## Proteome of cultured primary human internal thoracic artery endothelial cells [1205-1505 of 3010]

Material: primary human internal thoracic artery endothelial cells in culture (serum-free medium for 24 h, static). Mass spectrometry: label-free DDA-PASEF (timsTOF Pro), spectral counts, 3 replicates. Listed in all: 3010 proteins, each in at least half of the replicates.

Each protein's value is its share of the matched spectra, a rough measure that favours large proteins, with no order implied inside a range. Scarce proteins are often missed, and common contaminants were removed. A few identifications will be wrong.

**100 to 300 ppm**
AP2-associated protein kinase 1 (AAK1); Mth938 domain-containing protein (AAMDC); ATP-binding cassette sub-family F member 1 (ABCF1); Palmitoyl-protein thioesterase ABHD10, mitochondrial (ABHD10); Abl interactor 1 (ABI1); Short-chain specific acyl-CoA dehydrogenase, mitochondrial (ACADS); Low molecular weight phosphotyrosine protein phosphatase (ACP1); Lysosomal acid phosphatase (ACP2); Long-chain-fatty-acid--CoA ligase 4 (ACSL4); Actin-related protein 10 (ACTR10); Adenosine deaminase (ADA); Gamma-adducin (ADD3); Acireductone dioxygenase (ADI1); ADP-ribosylhydrolase ARH3 (ADPRS); Aminoacyl tRNA synthase complex-interacting multifunctional protein 1 (AIMP1); AH receptor-interacting protein (AIP); Adenylate kinase isoenzyme 5 (AK5); Aldehyde dehydrogenase family 3 member A2 (ALDH3A2); Anoctamin-6 (ANO6); AP-3 complex subunit delta-1 (AP3D1); Acylamino-acid-releasing enzyme (APEH); ADP-ribosylation factor 4 (ARF4); Rho GTPase-activating protein 1 (ARHGAP1); ADP-ribosylation factor-like protein 3 (ARL3); PRA1 family protein 3 (ARL6IP5); Actin-related protein 2/3 complex subunit 5 (ARPC5); Probable bifunctional dTTP/UTP pyrophosphatase/methyltransferase protein (ASMTL); Copper transport protein ATOX1 (ATOX1).
ATP synthase F(1) complex subunit delta, mitochondrial (ATP5F1D); ATP synthase peripheral stalk subunit F6, mitochondrial (ATP5PF); V-type proton ATPase subunit E 1 (ATP6V1E1); V-type proton ATPase subunit G 1 (ATP6V1G1); Beta-2-microglobulin (B2M); Apoptosis regulator BAX (BAX); Biglycan (BGN); BH3-interacting domain death agonist (BID); Transcription factor BTF3 (BTF3); Voltage-dependent calcium channel subunit alpha-2/delta-1 (CACNA2D1); F-actin-capping protein subunit alpha-1 (CAPZA1); Chromobox protein homolog 3 (CBX3); Chromobox protein homolog 5 (CBX5); Cell division cycle and apoptosis regulator protein 1 (CCAR1); Cell cycle and apoptosis regulator protein 2 (CCAR2); Coiled-coil domain-containing protein 124 (CCDC124); Coiled-coil domain-containing protein 25 (CCDC25); Coiled-coil domain-containing protein 50 (CCDC50); CD276 antigen (CD276); CD9 antigen (CD9); CD99 antigen (CD99); Cell division control protein 42 homolog (CDC42); Serine/threonine-protein kinase MRCK alpha (CDC42BPA); Serine/threonine-protein kinase MRCK beta (CDC42BPB); Cell division cycle 5-like protein (CDC5L); Protein CDV3 homolog (CDV3); Cofilin-2 (CFL2); MICOS complex subunit MIC19 (CHCHD3).
Chromodomain-helicase-DNA-binding protein 4 (CHD4); Charged multivesicular body protein 4b (CHMP4B); C-type lectin domain family 14 member A (CLEC14A); N-acylneuraminate cytidylyltransferase (CMAS); Protein canopy homolog 3 (CNPY3); Collagen alpha-2(IV) chain (COL4A2); COP9 signalosome complex subunit 3 (COPS3); Cytochrome c oxidase subunit 6B1 (COX6B1); Oxygen-dependent coproporphyrinogen-III oxidase, mitochondrial (CPOX); Crk-like protein (CRKL); CTP synthase 1 (CTPS1); Lysosomal protective protein (CTSA); NADH-cytochrome b5 reductase 1 (CYB5R1); Cytochrome c1, heme protein, mitochondrial (CYC1); Cytochrome c (CYCS); CYFIP-related Rac1 interactor A (CYRIA); CXXC motif containing zinc binding protein (CZIB); Dynactin subunit 4 (DCTN4); DDRGK domain-containing protein 1 (DDRGK1); ATP-dependent RNA helicase DDX42 (DDX42); Deoxyribonuclease-2-alpha (DNASE2); Dedicator of cytokinesis protein 4 (DOCK4); Dual specificity protein phosphatase 3 (DUSP3); Deoxyuridine 5'-triphosphate nucleotidohydrolase, mitochondrial (DUT); Dynein light chain 1, cytoplasmic (DYNLL1); Dynein light chain roadblock-type 1 (DYNLRB1); Enoyl-CoA delta isomerase 2 (ECI2); Enhancer of mRNA-decapping protein 4 (EDC4).
Endothelial differentiation-related factor 1 (EDF1); Eukaryotic translation elongation factor 1 epsilon-1 (EEF1E1); Eukaryotic translation initiation factor 1 (EIF1); Eukaryotic translation initiation factor 2 subunit 2 (EIF2S2); Eukaryotic translation initiation factor 3 subunit G (EIF3G); Eukaryotic translation initiation factor 3 subunit J (EIF3J); Eukaryotic translation initiation factor 4B (EIF4B); Eukaryotic translation initiation factor 4H (EIF4H); Eukaryotic translation initiation factor 5 (EIF5); Engulfment and cell motility protein 1 (ELMO1); Band 4.1-like protein 3 (EPB41L3); Epidermal growth factor receptor substrate 15-like 1 (EPS15L1); Erlin-1 (ERLIN1); Electron transfer flavoprotein subunit beta (ETFB); RNA-binding protein EWS (EWSR1); Junctional adhesion molecule A (F11R); Oxaloacetate tautomerase FAHD1, mitochondrial (FAHD1); Constitutive coactivator of PPAR-gamma-like protein 1 (FAM120A); Protein FAM3C (FAM3C); Protein FAM98B (FAM98B); Four and a half LIM domains protein 1 (FHL1); Peptidyl-prolyl cis-trans isomerase FKBP2 (FKBP2); Peptidyl-prolyl cis-trans isomerase FKBP5 (FKBP5); Ferritin heavy chain (FTH1); Polypeptide N-acetylgalactosaminyltransferase 1 (GALNT1); Polypeptide N-acetylgalactosaminyltransferase 2 (GALNT2); Rab GDP dissociation inhibitor alpha (GDI1); Glutamine--fructose-6-phosphate aminotransferase [isomerizing] 1 (GFPT1).
GDP-L-fucose synthase (GFUS); Golgi-associated plant pathogenesis-related protein 1 (GLIPR2); Glia maturation factor gamma (GMFG); Mannose-1-phosphate guanylyltransferase regulatory subunit alpha (GMPPA); GMP reductase 2 (GMPR2); Guanine nucleotide-binding protein G(s) subunit alpha isoforms short (GNAS); Golgi reassembly-stacking protein 2 (GORASP2); Phospholipid hydroperoxide glutathione peroxidase GPX4 (GPX4); General transcription factor II-I (GTF2I); Very-long-chain (3R)-3-hydroxyacyl-CoA dehydratase 3 (HACD3); Hydroxyacylglutathione hydrolase, mitochondrial (HAGH); Histone deacetylase 2 (HDAC2); 3-hydroxyisobutyrate dehydrogenase, mitochondrial (HIBADH); Adenosine 5'-monophosphoramidase HINT2 (HINT2); High mobility group protein HMG-I/HMG-Y (HMGA1); High mobility group protein B3 (HMGB3); Heterogeneous nuclear ribonucleoprotein H2 (HNRNPH2); Heterogeneous nuclear ribonucleoprotein L-like (HNRNPLL); Protein Hook homolog 3 (HOOK3); Isocitrate dehydrogenase [NAD] subunit gamma, mitochondrial (IDH3G); Cation-independent mannose-6-phosphate receptor (IGF2R); Isochorismatase domain-containing protein 2 (ISOC2); IST1 homolog (IST1); Inositol-3-phosphate synthase 1 (ISYNA1); Integrin beta-3 (ITGB3); Isovaleryl-CoA dehydrogenase, mitochondrial (IVD); KH domain-containing, RNA-binding, signal transduction-associated protein 1 (KHDRBS1); Importin subunit alpha-3 (KPNA4).
Ragulator complex protein LAMTOR1 (LAMTOR1); Ragulator complex protein LAMTOR3 (LAMTOR3); LEM domain-containing protein 2 (LEMD2); Galectin-3 (LGALS3); Protein ERGIC-53 (LMAN1); Leucyl-cystinyl aminopeptidase (LNPEP); U6 snRNA-associated Sm-like protein LSm2 (LSM2); U6 snRNA-associated Sm-like protein LSm4 (LSM4); U6 snRNA-associated Sm-like protein LSm8 (LSM8); Lanosterol synthase (LSS); Putative RNA-binding protein Luc7-like 2 (LUC7L2); Luc7-like protein 3 (LUC7L3); Leucine zipper protein 1 (LUZP1); Acyl-protein thioesterase 1 (LYPLA1); Acyl-protein thioesterase 2 (LYPLA2); Dual specificity mitogen-activated protein kinase kinase 2 (MAP2K2); Calcium uniporter protein, mitochondrial (MCU); NADP-dependent malic enzyme (ME1); Protein MEMO1 (MEMO1); LRP chaperone MESD (MESD); Macrophage migration inhibitory factor (MIF); Protein MIX23 (MIX23); Small ribosomal subunit protein uS7m (MRPS7); Myb-binding protein 1A (MYBBP1A); MYG1 exonuclease (MYG1); Unconventional myosin-Ib (MYO1B); BOS complex subunit NCLN (NCLN); NADH dehydrogenase [ubiquinone] 1 alpha subcomplex subunit 10, mitochondrial (NDUFA10).
NADH dehydrogenase [ubiquinone] 1 alpha subcomplex subunit 7 (NDUFA7); NADH dehydrogenase [ubiquinone] 1 beta subcomplex subunit 5, mitochondrial (NDUFB5); Deaminated glutathione amidase (NIT1); Omega-amidase NIT2 (NIT2); Glycylpeptide N-tetradecanoyltransferase 1 (NMT1); 28S rRNA (cytosine(4447)-C(5))-methyltransferase (NOP2); Nitric oxide synthase-interacting protein (NOSIP); RNA-binding protein Nova-2 (NOVA2); Nuclear receptor-binding protein (NRBP1); Sterol-4-alpha-carboxylate 3-dehydrogenase, decarboxylating (NSDHL); RNA cytosine C(5)-methyltransferase NSUN2 (NSUN2); Nuclear pore complex protein Nup133 (NUP133); Nuclear pore complex protein Nup160 (NUP160); Nuclear pore complex protein Nup205 (NUP205); Nucleoporin Nup43 (NUP43); Nuclear pore complex protein Nup98-Nup96 (NUP98); Nuclear RNA export factor 1 (NXF1); Dynamin-like GTPase OPA1, mitochondrial (OPA1); Oxysterol-binding protein 1 (OSBP); Osteoclast-stimulating factor 1 (OSTF1); Polyadenylate-binding protein 4 (PABPC4); Polyadenylate-binding protein 2 (PABPN1); Protein kinase C and casein kinase substrate in neurons protein 2 (PACSIN2); Proliferating cell nuclear antigen (PCNA); Choline-phosphate cytidylyltransferase A (PCYT1A); Programmed cell death protein 4 (PDCD4); Programmed cell death protein 6 (PDCD6); Peroxisomal membrane protein 11B (PEX11B).
Prefoldin subunit 1 (PFDN1); Prefoldin subunit 2 (PFDN2); Phosphoacetylglucosamine mutase (PGM3); Peptidyl-prolyl cis-trans isomerase NIMA-interacting 1 (PIN1); Patatin-like phospholipase domain-containing protein 6 (PNPLA6); Polyribonucleotide nucleotidyltransferase 1, mitochondrial (PNPT1); GDP-fucose protein O-fucosyltransferase 1 (POFUT1); Protein O-glucosyltransferase 3 (POGLUT3); Liprin-beta-1 (PPFIBP1); Peptidyl-prolyl cis-trans isomerase-like 1 (PPIL1); Serine/threonine-protein phosphatase PP1-beta catalytic subunit (PPP1CB); Protein phosphatase 1 regulatory subunit 14B (PPP1R14B); Protein phosphatase 3 catalytic subunit alpha (PPP3CA); U4/U6 small nuclear ribonucleoprotein Prp4 (PRPF4); Pre-mRNA-processing factor 6 (PRPF6); Serine protease 23 (PRSS23); Proteasome subunit beta type-8 (PSMB8); 26S proteasome non-ATPase regulatory subunit 10 (PSMD10); 26S proteasome non-ATPase regulatory subunit 9 (PSMD9); Paraspeckle component 1 (PSPC1); Tyrosine-protein phosphatase non-receptor type 1 (PTPN1); Tyrosine-protein phosphatase non-receptor type 12 (PTPN12); Peptidyl-tRNA hydrolase 2, mitochondrial (PTRH2); Transcriptional activator protein Pur-alpha (PURA); Pyrroline-5-carboxylate reductase 1, mitochondrial (PYCR1); Ras-related C3 botulinum toxin substrate 2 (RAC2); RNA-binding protein Raly (RALY); Histone-binding protein RBBP7 (RBBP7).
RNA-binding protein 3 (RBM3); RNA-binding protein 39 (RBM39); Reticulocalbin-2 (RCN2); All-trans-retinol 13,14-reductase (RETSAT); Chaperone Ric-8A (RIC8A); Large ribosomal subunit protein uL16 (RPL10); Large ribosomal subunit protein uL14 (RPL23); Large ribosomal subunit protein eL24 (RPL24); Large ribosomal subunit protein eL28 (RPL28); Large ribosomal subunit protein P1 (RPLP1); Ribonuclease P protein subunit p30 (RPP30); Regulation of nuclear pre-mRNA domain-containing protein 1B (RPRD1B); Small ribosomal subunit protein uS19 (RPS15); Small ribosomal subunit protein uS8 (RPS15A); Small ribosomal subunit protein eS21 (RPS21); RNA 3'-terminal phosphate cyclase (RTCA); Phosphatidylinositol-3-phosphatase SAC1 (SACM1L); Saccharopine dehydrogenase-like oxidoreductase (SCCPDH); Septin-10 (SEPTIN10); Plasminogen activator inhibitor 2 (SERPINB2); Serpin B8 (SERPINB8); SH3 domain-binding glutamic acid-rich-like protein 3 (SH3BGRL3); Superkiller complex protein 8 (SKIC8); Tricarboxylate transport protein, mitochondrial (SLC25A1); Electrogenic aspartate/glutamate antiporter SLC25A12, mitochondrial (SLC25A12); Mothers against decapentaplegic homolog 1 (SMAD1); SWI/SNF-related matrix-associated actin-dependent regulator of chromatin subfamily A member 5 (SMARCA5); WD40 repeat-containing protein SMU1 (SMU1).
U1 small nuclear ribonucleoprotein C (SNRPC); Small nuclear ribonucleoprotein Sm D1 (SNRPD1); SNW domain-containing protein 1 (SNW1); Sorting nexin-1 (SNX1); Sorting nexin-3 (SNX3); Vinexin (SORBS3); Sorcin (SRI); Signal recognition particle receptor subunit beta (SRPRB); Serrate RNA effector molecule homolog (SRRT); Serine/arginine-rich splicing factor 7 (SRSF7); Hsc70-interacting protein (ST13); Stabilin-1 (STAB1); Syntaxin-12 (STX12); Syntaxin-7 (STX7); Syntaxin-binding protein 3 (STXBP3); Surfeit locus protein 4 (SURF4); Protein TANC1 (TANC1); Tubulin-folding cofactor B (TBCB); Tubulin-specific chaperone D (TBCD); Transcription elongation factor A protein-like 3 (TCEAL3); Protein TFG (TFG); Tissue factor pathway inhibitor 2 (TFPI2); TGF-beta receptor type-2 (TGFBR2); Nucleolysin TIAR (TIAL1); Fructose-2,6-bisphosphatase TIGAR (TIGAR); Mitochondrial import inner membrane translocase subunit Tim13 (TIMM13); Mitochondrial import inner membrane translocase subunit Tim8 A (TIMM8A); Mitochondrial import inner membrane translocase subunit Tim9 (TIMM9).
Transmembrane emp24 domain-containing protein 3 (TMED3); Lamina-associated polypeptide 2, isoform alpha (TMPO); Thymosin beta-10 (TMSB10); Transportin-3 (TNPO3); Target of Myb1 membrane trafficking protein (TOM1); DNA topoisomerase 1 (TOP1); Transformer-2 protein homolog beta (TRA2B); Translin-associated protein X (TSNAX); Thiosulfate sulfurtransferase (TST); Tubulin beta-3 chain (TUBB3); Thioredoxin-like protein 1 (TXNL1); Thioredoxin reductase 2, mitochondrial (TXNRD2); U2 snRNP-associated SURP motif-containing protein (U2SURP); Ubiquitin-conjugating enzyme E2 variant 1 (UBE2V1); Ubiquitin carboxyl-terminal hydrolase 7 (USP7); Ubiquitin carboxyl-terminal hydrolase 9X (USP9X); Vacuolar protein sorting-associated protein 29 (VPS29); VPS35 endosomal protein-sorting factor-like (VPS35L); WD repeat-containing protein 5 (WDR5); Tyrosine--tRNA ligase, mitochondrial (YARS2); Y-box-binding protein 3 (YBX3).